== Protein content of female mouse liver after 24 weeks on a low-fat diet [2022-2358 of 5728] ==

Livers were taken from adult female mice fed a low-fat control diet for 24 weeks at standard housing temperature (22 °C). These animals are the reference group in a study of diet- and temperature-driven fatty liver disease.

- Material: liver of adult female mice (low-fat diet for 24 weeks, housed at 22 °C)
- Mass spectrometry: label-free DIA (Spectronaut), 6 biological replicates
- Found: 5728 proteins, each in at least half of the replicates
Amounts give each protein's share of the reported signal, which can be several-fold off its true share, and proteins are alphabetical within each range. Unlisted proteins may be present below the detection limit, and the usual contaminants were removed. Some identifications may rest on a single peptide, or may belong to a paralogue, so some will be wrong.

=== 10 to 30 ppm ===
- Aarsd1 (Alanyl-tRNA editing protein Aarsd1) [Q3THG9]
- Abcc3 (ATP-binding cassette sub-family C member 3) [B2RX12]
- Abcd1 (ATP-binding cassette sub-family D member 1) [P48410]
- Abhd11 (sn-1-specific diacylglycerol lipase ABHD11) [Q8K4F5]
- Abracl (Costars family protein ABRACL) [Q4KML4]
- Acnat1 (Acyl-coenzyme A amino acid N-acyltransferase 1) [A2AKK5]
- Acot11 (Acyl-coenzyme A thioesterase 11) [Q8VHQ9]
- Adipoq (Adiponectin) [Q60994]
- Adpgk (ADP-dependent glucokinase) [Q8VDL4]
- Adsl (Adenylosuccinate lyase) [P54822]
- Afap1l2 (Actin filament-associated protein 1-like 2) [Q5DTU0]
- Afg3l1 (Mitochondrial inner membrane m-AAA protease component AFG3L1) [Q920A7]
- Agpat3 (1-acyl-sn-glycerol-3-phosphate acyltransferase gamma) [Q9D517]
- Agt (Angiotensinogen) [P11859]
- Aifm2 (Ferroptosis suppressor protein 1) [Q8BUE4]
- Aip (AH receptor-interacting protein) [O08915]
- Amfr (E3 ubiquitin-protein ligase AMFR) [Q9R049]
- Ampd2 (AMP deaminase 2) [Q9DBT5]
- Ap3b1 (AP-3 complex subunit beta-1) [Q9Z1T1]
- Ap3m1 (AP-3 complex subunit mu-1) [Q9JKC8]
- Apoc3 (Apolipoprotein C-III) [P33622]
- Apoc4 (Apolipoprotein C-IV) [Q61268]
- Apom (Apolipoprotein M) [Q9Z1R3]
- Arpc5l (Actin-related protein 2/3 complex subunit 5-like protein) [Q9D898]
- Aspscr1 (Tether containing UBX domain for GLUT4) [Q8VBT9]
- Asrgl1 (Isoaspartyl peptidase/L-asparaginase) [Q8C0M9]
- Atg3 (Ubiquitin-like-conjugating enzyme ATG3) [Q9CPX6]
- Atg7 (Ubiquitin-like modifier-activating enzyme ATG7) [Q9D906]
- Atp13a1 (Endoplasmic reticulum transmembrane helix translocase) [Q9EPE9]
- Atp6v0a2 (V-type proton ATPase 116 kDa subunit a 2) [P15920]
- Atp6v1g1 (V-type proton ATPase subunit G 1) [Q9CR51]
- Aup1 (Lipid droplet-regulating VLDL assembly factor AUP1) [P70295]
- Babam1 (BRISC and BRCA1-A complex member 1) [Q3UI43]
- Bag3 (BAG family molecular chaperone regulator 3) [Q9JLV1]
- Bin2 (Bridging integrator 2) [D3Z6Q9]
- Bnip1 (Vesicle transport protein SEC20) [Q6QD59]
- Bpnt2 (Golgi-resident adenosine 3',5'-bisphosphate 3'-phosphatase) [Q80V26]
- Bst2 (Bone marrow stromal antigen 2) [Q8R2Q8]
- Bub3 (Mitotic checkpoint protein BUB3) [Q9WVA3]
- Cab39 (Calcium-binding protein 39) [Q06138]
- Calcoco1 (Calcium-binding and coiled-coil domain-containing protein 1) [Q8CGU1]
- Cast (Calpastatin) [P51125]
- Ccar1 (Cell division cycle and apoptosis regulator protein 1) [Q8CH18]
- Cd44 (CD44 antigen) [P15379]
- Cd5l (CD5 antigen-like) [Q9QWK4]
- Cda (Cytidine deaminase) [P56389]
- Cdk5rap3 (CDK5 regulatory subunit-associated protein 3) [Q99LM2]
- Cdkn2c (Cyclin-dependent kinase 4 inhibitor C) [Q60772]
- Celf1 (CUGBP Elav-like family member 1) [P28659]
- Chmp1b1 (Charged multivesicular body protein 1B1) [Q99LU0]
- Chmp1b2 (Charged multivesicular body protein 1B2) [Q9CQD4]
- Chmp5 (Charged multivesicular body protein 5) [Q9D7S9]
- Chordc1 (Cysteine and histidine-rich domain-containing protein 1) [Q9D1P4]
- Chp1 (Calcineurin B homologous protein 1) [P61022]
- Chpt1 (Cholinephosphotransferase 1) [Q8C025]
- Clu (Clusterin) [Q06890]
- Cnrip1 (CB1 cannabinoid receptor-interacting protein 1) [Q5M8N0]
- Cog6 (Conserved oligomeric Golgi complex subunit 6) [Q8R3I3]
- Cops2 (COP9 signalosome complex subunit 2) [P61202]
- Cops7a (COP9 signalosome complex subunit 7a) [Q9CZ04]
- Coq10b (Coenzyme Q-binding protein COQ10 homolog B, mitochondrial) [Q3THF9]
- Coq3 (Ubiquinone biosynthesis O-methyltransferase, mitochondrial) [Q8BMS4]
- Coro7 (Coronin-7) [Q9D2V7]
- Cox20 (Cytochrome c oxidase assembly protein COX20, mitochondrial) [Q9D7J4]
- Cpne1 (Copine-1) [Q8C166]
- Cpped1 (Serine/threonine-protein phosphatase CPPED1) [Q8BFS6]
- Creld2 (Protein disulfide isomerase Creld2) [Q9CYA0]
- Crip1 (Cysteine-rich protein 1) [P63254]
- Crk (Adapter molecule crk) [Q64010]
- Csk (Tyrosine-protein kinase CSK) [P41241]
- Csrp3 (Cysteine and glycine-rich protein 3) [P50462]
- Ctbp1 (C-terminal-binding protein 1) [O88712]
- Ctnna2 (Catenin alpha-2) [Q61301]
- Ctso (Cathepsin O) [Q8BM88]
- Cul1 (Cullin-1) [Q9WTX6]
- Cygb (Cytoglobin) [Q9CX80]
- Cyp4b1 (Cytochrome P450 4B1) [Q64462]
- Cyp4v2 (Cytochrome P450 4V2) [Q9DBW0]
- Cyp51a1 (Lanosterol 14-alpha demethylase) [Q8K0C4]
- Czib (CXXC motif containing zinc binding protein) [Q8BHG2]
- Daam2 (Disheveled-associated activator of morphogenesis 2) [Q80U19]
- Dap (Death-associated protein 1) [Q91XC8]
- Dbnl (Drebrin-like protein) [Q62418]
- Dctn3 (Dynactin subunit 3) [Q9Z0Y1]
- Dgat1 (Diacylglycerol O-acyltransferase 1) [Q9Z2A7]
- Dguok (Deoxyguanosine kinase, mitochondrial) [Q9QX60]
- Dhrs11 (Dehydrogenase/reductase SDR family member 11) [Q3U0B3]
- Dhx15 (ATP-dependent RNA helicase DHX15) [O35286]
- Dnm3 (Dynamin-3) [Q8BZ98]
- Dpm3 (Dolichol-phosphate mannosyltransferase subunit 3) [Q9D1Q4]
- Dpp9 (Dipeptidyl peptidase 9) [Q8BVG4]
- Dr1 (Protein Dr1) [Q91WV0]
- Drg2 (Developmentally-regulated GTP-binding protein 2) [Q9QXB9]
- Eif3m (Eukaryotic translation initiation factor 3 subunit M) [Q99JX4]
- Ell (RNA polymerase II elongation factor ELL) [O08856]
- Elovl2 (Very long chain fatty acid elongase 2) [Q9JLJ4]
- Eml2 (Echinoderm microtubule-associated protein-like 2) [Q7TNG5]
- Enpp1 (Ectonucleotide pyrophosphatase/phosphodiesterase family member 1) [P06802]
- Epb41l1 (Band 4.1-like protein 1) [Q9Z2H5]
- Erh (Enhancer of rudimentary homolog) [P84089]
- Erlin1 (Erlin-1) [Q91X78]
- Esyt1 (Extended synaptotagmin-1) [Q3U7R1]
- Ezr (Ezrin) [P26040]
- F11r (Junctional adhesion molecule A) [O88792]
- Fam234a (Protein FAM234A) [Q8C0Z1]
- Farsa (Phenylalanine--tRNA ligase alpha subunit) [Q8C0C7]
- Fbxo6 (F-box only protein 6) [Q9QZN4]
- Fermt3 (Fermitin family homolog 3) [Q8K1B8]
- Flad1 (FAD synthase) [Q8R123]
- Fxr2 (RNA-binding protein FXR2) [Q9WVR4]
- Gaa (Lysosomal alpha-glucosidase) [P70699]
- Gabarapl1 (Gamma-aminobutyric acid receptor-associated protein-like 1) [Q8R3R8]
- Gale (UDP-glucose 4-epimerase) [Q8R059]
- Galk2 (N-acetylgalactosamine kinase) [Q68FH4]
- Gas2 (Growth arrest-specific protein 2) [P11862]
- Gas2l1 (GAS2-like protein 1) [Q8JZP9]
- Ggact (Gamma-glutamylaminecyclotransferase) [Q923B0]
- Gimap4 (GTPase IMAP family member 4) [Q99JY3]
- Gna13 (Guanine nucleotide-binding protein subunit alpha-13) [P27601]
- Gnai3 (Guanine nucleotide-binding protein G(i) subunit alpha-3) [Q9DC51]
- Gnb1 (Guanine nucleotide-binding protein G(I)/G(S)/G(T) subunit beta-1) [P62874]
- Grb2 (Growth factor receptor-bound protein 2) [Q60631]
- Guk1 (Guanylate kinase) [Q64520]
- Gusb (Beta-glucuronidase) [P12265]
- H2-Q10 (H-2 class I histocompatibility antigen, Q10 alpha chain) [P01898]
- Hdhd5 (Haloacid dehalogenase-like hydrolase domain-containing 5) [Q91WM2]
- Hexb (Beta-hexosaminidase subunit beta) [P20060]
- Hmbs (Porphobilinogen deaminase) [P22907]
- Hmgb2 (High mobility group protein B2) [P30681]
- Hmgb3 (High mobility group protein B3) [O54879]
- Hnf4a (Hepatocyte nuclear factor 4-alpha) [P49698]
- Hnrnpdl (Heterogeneous nuclear ribonucleoprotein D-like) [Q9Z130]
- Hprt1 (Hypoxanthine-guanine phosphoribosyltransferase) [P00493]
- Hsd17b7 (3-keto-steroid reductase/17-beta-hydroxysteroid dehydrogenase 7) [O88736]
- Hspb1 (Heat shock protein beta-1) [P14602]
- Htra2 (Serine protease HTRA2, mitochondrial) [Q9JIY5]
- Igbp1 (Immunoglobulin-binding protein 1) [Q61249]
- Igkv12-41 (Immunoglobulin kappa chain variable 12-41) [P01635]
- Igkv5-48 (Immunoglobulin kappa variable 5-48) [P01642]
- Inhca (Inhibitor of carbonic anhydrase) [Q9DBD0]
- Iqgap1 (Ras GTPase-activating-like protein IQGAP1) [Q9JKF1]
- Iscu (Iron-sulfur cluster assembly enzyme ISCU) [Q9D7P6]
- Isoc2b (Isochorismatase domain-containing protein 2B) [Q9DCC7]
- Itch (E3 ubiquitin-protein ligase Itchy) [Q8C863]
- Itih3 (Inter-alpha-trypsin inhibitor heavy chain H3) [Q61704]
- Jagn1 (Protein jagunal homolog 1) [Q5XKN4]
- Jmjd7 (Bifunctional peptidase and (3S)-lysyl hydroxylase Jmjd7) [P0C872]
- Khdrbs1 (KH domain-containing, RNA-binding, signal transduction-associated protein 1) [Q60749]
- Kif1a (Kinesin-like protein KIF1A) [P33173]
- Kifap3 (Kinesin-associated protein 3) [P70188]
- Kras (GTPase KRas) [P32883]
- Lamtor4 (Ragulator complex protein LAMTOR4) [Q8CF66]
- Lancl1 (Glutathione S-transferase LANCL1) [O89112]
- Larp4 (La-related protein 4) [Q8BWW4]
- Lcat (Phosphatidylcholine-sterol acyltransferase) [P16301]
- Lclat1 (Lysocardiolipin acyltransferase 1) [Q3UN02]
- Lrp6 (Low-density lipoprotein receptor-related protein 6) [O88572]
- Lrrc47 (Leucine-rich repeat-containing protein 47) [Q505F5]
- Lsm6 (U6 snRNA-associated Sm-like protein LSm6) [P62313]
- Map2k6 (Dual specificity mitogen-activated protein kinase kinase 6) [P70236]
- Map3k4 (Mitogen-activated protein kinase kinase kinase 4) [O08648]
- Mapk3 (Mitogen-activated protein kinase 3) [Q63844]
- Matr3 (Matrin-3) [Q8K310]
- Mblac2 (Acyl-coenzyme A thioesterase MBLAC2) [Q8BL86]
- Mcee (Methylmalonyl-CoA epimerase, mitochondrial) [Q9D1I5]
- Mcfd2 (Multiple coagulation factor deficiency protein 2 homolog) [Q8K5B2]
- Med26 (Mediator of RNA polymerase II transcription subunit 26) [Q7TN02]
- Mix23 (Protein MIX23) [Q8R3Q6]
- Mmgt1 (ER membrane protein complex subunit 5) [Q8K273]
- Mospd2 (Motile sperm domain-containing protein 2) [Q9CWP6]
- Mpp1 (55 kDa erythrocyte membrane protein) [P70290]
- Mrpl17 (Large ribosomal subunit protein bL17m) [Q9D8P4]
- Mrpl21 (Large ribosomal subunit protein bL21m) [Q9D1N9]
- Mrpl24 (Large ribosomal subunit protein uL24m) [Q9CQ06]
- Mrpl38 (Large ribosomal subunit protein mL38) [Q8K2M0]
- Mrpl45 (Large ribosomal subunit protein mL45) [Q9D0Q7]
- Mrpl58 (Large ribosomal subunit protein mL62) [Q8R035]
- Mrpl9 (Large ribosomal subunit protein bL9m) [Q99N94]
- Mrps28 (Small ribosomal subunit protein bS1m) [Q9CY16]
- Mrps31 (Small ribosomal subunit protein mS31) [Q61733]
- Mrps5 (Small ribosomal subunit protein uS5m) [Q99N87]
- Mrps6 (Small ribosomal subunit protein bS6m) [P58064]
- Mrrf (Ribosome-recycling factor, mitochondrial) [Q9D6S7]
- Mtnd4 (NADH-ubiquinone oxidoreductase chain 4) [P03911]
- Naa50 (N-alpha-acetyltransferase 50) [Q6PGB6]
- Nagk (N-acetyl-D-glucosamine kinase) [Q9QZ08]
- Nags (N-acetylglutamate synthase, mitochondrial) [Q8R4H7]
- Nceh1 (Neutral cholesterol ester hydrolase 1) [Q8BLF1]
- Ndufaf2 (NADH dehydrogenase [ubiquinone] 1 alpha subcomplex assembly factor 2) [Q59J78]
- Nedd8 (Ubiquitin-like protein NEDD8) [P29595]
- Nfib (Nuclear factor 1 B-type) [P97863]
- Nfu1 (NFU1 iron-sulfur cluster scaffold homolog, mitochondrial) [Q9QZ23]
- Nhlrc2 (NHL repeat-containing protein 2) [Q8BZW8]
- Nipsnap2 (Protein NipSnap homolog 2) [O55126]
- Nln (Neurolysin, mitochondrial) [Q91YP2]
- Npepps (Puromycin-sensitive aminopeptidase) [Q11011]
- Nploc4 (Nuclear protein localization protein 4 homolog) [P60670]
- Nudt5 (ADP-sugar pyrophosphatase) [Q9JKX6]
- Numbl (Numb-like protein) [O08919]
- Orm1 (Alpha-1-acid glycoprotein 1) [Q60590]
- Oxsr1 (Serine/threonine-protein kinase OSR1) [Q6P9R2]
- P01654 (Ig kappa chain V-III region PC 2880/PC 1229)
- Pabpn1 (Polyadenylate-binding protein 2) [Q8CCS6]
- Pacsin3 (Protein kinase C and casein kinase II substrate protein 3) [Q99JB8]
- Pafah1b2 (Platelet-activating factor acetylhydrolase IB subunit alpha2) [Q61206]
- Pak2 (Serine/threonine-protein kinase PAK 2) [Q8CIN4]
- Pck2 (Phosphoenolpyruvate carboxykinase [GTP], mitochondrial) [Q8BH04]
- Pdcd10 (Programmed cell death protein 10) [Q8VE70]
- Pdcd4 (Programmed cell death protein 4) [Q61823]
- Pelp1 (Proline-, glutamic acid- and leucine-rich protein 1) [Q9DBD5]
- Pex26 (Peroxisome assembly protein 26) [Q8BGI5]
- Pfdn2 (Prefoldin subunit 2) [O70591]
- Pfkfb1 (6-phosphofructo-2-kinase/fructose-2,6-bisphosphatase 1) [P70266]
- Pin4 (Peptidyl-prolyl cis-trans isomerase NIMA-interacting 4) [Q9CWW6]
- Pitpna (Phosphatidylinositol transfer protein alpha isoform) [P53810]
- Plaa (Phospholipase A-2-activating protein) [P27612]
- Plbd1 (Phospholipase B-like 1) [Q8VCI0]
- Plpp3 (Phospholipid phosphatase 3) [Q99JY8]
- Pmvk (Phosphomevalonate kinase) [Q9D1G2]
- Poglut3 (Protein O-glucosyltransferase 3) [G5E897]
- Polr3c (DNA-directed RNA polymerase III subunit RPC3) [Q9D483]
- Pon2 (Serum paraoxonase/arylesterase 2) [Q62086]
- Ppil1 (Peptidyl-prolyl cis-trans isomerase-like 1) [Q9D0W5]
- Ppp2r5a (Serine/threonine-protein phosphatase 2A 56 kDa regulatory subunit alpha isoform) [Q6PD03]
- Ppp4r4 (Serine/threonine-protein phosphatase 4 regulatory subunit 4) [Q8C0Y0]
- Prg4 (Proteoglycan 4) [Q9JM99]
- Prkag1 (5'-AMP-activated protein kinase subunit gamma-1) [O54950]
- Prpf19 (Pre-mRNA-processing factor 19) [Q99KP6]
- Prpf8 (Pre-mRNA-processing-splicing factor 8) [Q99PV0]
- Prpsap1 (Phosphoribosyl pyrophosphate synthase-associated protein 1) [Q9D0M1]
- Prpsap2 (Phosphoribosyl pyrophosphate synthase-associated protein 2) [Q8R574]
- Psen1 (Presenilin-1) [P49769]
- Psmf1 (Proteasome inhibitor PI31 subunit) [Q8BHL8]
- Ptbp2 (Polypyrimidine tract-binding protein 2) [Q91Z31]
- Ptges2 (Prostaglandin E synthase 2) [Q8BWM0]
- Ptpa (Serine/threonine-protein phosphatase 2A activator) [P58389]
- Ptpn11 (Tyrosine-protein phosphatase non-receptor type 11) [P35235]
- Pttg1ip (Pituitary tumor-transforming gene 1 protein-interacting protein) [Q8R143]
- Q5EBG8 (Uncharacterized protein C1orf50 homolog)
- Q9CYS6 (Uncharacterized protein C2orf72 homolog)
- Qki (KH domain-containing RNA-binding protein QKI) [Q9QYS9]
- Rab32 (Ras-related protein Rab-32) [Q9CZE3]
- Rab5a (Ras-related protein Rab-5A) [Q9CQD1]
- Rala (Ras-related protein Ral-A) [P63321]
- Raly (RNA-binding protein Raly) [Q64012]
- Rap2a (Ras-related protein Rap-2a) [Q80ZJ1]
- Rasa4 (Ras GTPase-activating protein 4) [Q6PFQ7]
- Rbks (Ribokinase) [Q8R1Q9]
- Rbm3 (RNA-binding protein 3) [O89086]
- Rbm47 (RNA-binding protein 47) [Q91WT8]
- Rcc1 (Regulator of chromosome condensation) [Q8VE37]
- Rnf114 (E3 ubiquitin-protein ligase RNF114) [Q9ET26]
- Rpl22l1 (Ribosomal protein eL22-like 1) [Q9D7S7]
- Rpusd4 (Pseudouridylate synthase RPUSD4, mitochondrial) [Q9CWX4]
- Rtkn (Rhotekin) [Q8C6B2]
- Sat2 (Thialysine N-epsilon-acetyltransferase) [Q6P8J2]
- Sc5d (Lathosterol oxidase) [O88822]
- Sclt1 (Sodium channel and clathrin linker 1) [G5E861]
- Scpep1 (Retinoid-inducible serine carboxypeptidase) [Q920A5]
- Scrn3 (Secernin-3) [Q3TMH2]
- Sdf2l1 (Stromal cell-derived factor 2-like protein 1) [Q9ESP1]
- Sec23b (Protein transport protein Sec23B) [Q9D662]
- Selenot (Thioredoxin reductase-like selenoprotein T) [P62342]
- Serf2 (Small EDRK-rich factor 2) [P84102]
- Serhl (Serine hydrolase-like protein) [Q9EPB5]
- Serpina3k (Serine protease inhibitor A3K) [P07759]
- Serpina6 (Corticosteroid-binding globulin) [Q06770]
- Serpinb8 (Serpin B8) [O08800]
- Serpinf2 (Alpha-2-antiplasmin) [Q61247]
- Sf3a1 (Splicing factor 3A subunit 1) [Q8K4Z5]
- Sf3a3 (Splicing factor 3A subunit 3) [Q9D554]
- Sf3b3 (Splicing factor 3B subunit 3) [Q921M3]
- Sfxn5 (Sideroflexin-5) [Q925N0]
- Sirt5 (NAD-dependent protein deacylase sirtuin-5, mitochondrial) [Q8K2C6]
- Slc25a12 (Electrogenic aspartate/glutamate antiporter SLC25A12, mitochondrial) [Q8BH59]
- Slc6a13 (Sodium- and chloride-dependent GABA transporter 2) [P31649]
- Slirp (SRA stem-loop-interacting RNA-binding protein, mitochondrial) [Q9D8T7]
- Slmap (Sarcolemmal membrane-associated protein) [Q3URD3]
- Smpdl3a (Cyclic GMP-AMP phosphodiesterase SMPDL3A) [P70158]
- Snrpa1 (U2 small nuclear ribonucleoprotein A') [P57784]
- Snrpf (Small nuclear ribonucleoprotein F) [P62307]
- Snx6 (Sorting nexin-6) [Q6P8X1]
- Sorbs1 (Sorbin and SH3 domain-containing protein 1) [Q62417]
- Srp9 (Signal recognition particle 9 kDa protein) [P49962]
- Srpra (Signal recognition particle receptor subunit alpha) [Q9DBG7]
- Srprb (Signal recognition particle receptor subunit beta) [P47758]
- Srrt (Serrate RNA effector molecule homolog) [Q99MR6]
- Strap (Serine-threonine kinase receptor-associated protein) [Q9Z1Z2]
- Sumo1 (Small ubiquitin-related modifier 1) [P63166]
- Swi5 (DNA repair protein SWI5 homolog) [Q8K3D3]
- Syne2 (Nesprin-2) [Q6ZWQ0]
- Syngr2 (Synaptogyrin-2) [O55101]
- Taco1 (Translational activator of cytochrome c oxidase 1) [Q8K0Z7]
- Tat (Tyrosine aminotransferase) [Q8QZR1]
- Tfr2 (Transferrin receptor protein 2) [Q9JKX3]
- Tial1 (Nucleolysin TIAR) [P70318]
- Timm10 (Mitochondrial import inner membrane translocase subunit Tim10) [P62073]
- Tinagl1 (Tubulointerstitial nephritis antigen-like) [Q99JR5]
- Tlcd2 (TLC domain-containing protein 2) [Q8VC26]
- Tlcd4 (TLC domain-containing protein 4) [Q8CGF5]
- Tm9sf2 (Transmembrane 9 superfamily member 2) [P58021]
- Tmbim6 (Bax inhibitor 1) [Q9D2C7]
- Tmem126a (Transmembrane protein 126A) [Q9D8Y1]
- Tmem19 (Transmembrane protein 19) [Q91W52]
- Tmem230 (Transmembrane protein 230) [Q8CIB6]
- Tmem9b (Transmembrane protein 9B) [Q9JJR8]
- Tmlhe (Trimethyllysine dioxygenase, mitochondrial) [Q91ZE0]
- Tmod3 (Tropomodulin-3) [Q9JHJ0]
- Tmpo (Lamina-associated polypeptide 2, isoforms beta/delta/epsilon/gamma) [Q61029]
- Tmx2 (Thioredoxin-related transmembrane protein 2) [Q9D710]
- Tnpo1 (Transportin-1) [Q8BFY9]
- Tomm22 (Mitochondrial import receptor subunit TOM22 homolog) [Q9CPQ3]
- Tpd52 (Tumor protein D52) [Q62393]
- Trappc2 (Trafficking protein particle complex subunit 2) [Q9CQP2]
- Trappc5 (Trafficking protein particle complex subunit 5) [Q9CQA1]
- Trim14 (Tripartite motif-containing protein 14) [Q8BVW3]
- Trim28 (Transcription intermediary factor 1-beta) [Q62318]
- Trnt1 (CCA tRNA nucleotidyltransferase 1, mitochondrial) [Q8K1J6]
- Tut7 (Terminal uridylyltransferase 7) [Q5BLK4]
- Uba2 (SUMO-activating enzyme subunit 2) [Q9Z1F9]
- Ube2i (SUMO-conjugating enzyme UBC9) [P63280]
- Ube2k (Ubiquitin-conjugating enzyme E2 K) [P61087]
- Ube2l6 (Ubiquitin/ISG15-conjugating enzyme E2 L6) [Q9QZU9]
- Ubfd1 (Ubiquitin domain-containing protein UBFD1) [Q78JW9]
- Ubl5 (Ubiquitin-like protein 5) [Q9EPV8]
- Ubn2 (Ubinuclein-2) [Q80WC1]
- Ufsp2 (Ufm1-specific protease 2) [Q99K23]
- Ugt3a1 (UDP-glucuronosyltransferase 3A1) [Q3UP75]
- Upp2 (Uridine phosphorylase 2) [Q8CGR7]
- Usp4 (Ubiquitin carboxyl-terminal hydrolase 4) [P35123]
- Usp9x (Ubiquitin carboxyl-terminal hydrolase 9X) [P70398]
- Vamp8 (Vesicle-associated membrane protein 8) [O70404]
- Vps4a (Vacuolar protein sorting-associated protein 4A) [Q8VEJ9]
- Xpo7 (Exportin-7) [Q9EPK7]
- Yipf5 (Protein YIPF5) [Q9EQQ2]
- Znf706 (Zinc finger protein 706) [Q9D115]
- Znf746 (Zinc finger protein 746) [Q3U133]